CG7033 CCT-beta in Drosophila melanogaster [Q9W392]

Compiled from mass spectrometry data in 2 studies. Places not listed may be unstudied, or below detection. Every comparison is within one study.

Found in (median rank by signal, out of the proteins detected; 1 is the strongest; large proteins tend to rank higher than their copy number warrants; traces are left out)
• whole body	rank 200 of 3100 (1 study)
• female reproductive tract	rank 800 of 1700 (1 study)
• male accessory gland	rank 760 of 1500 (1 study)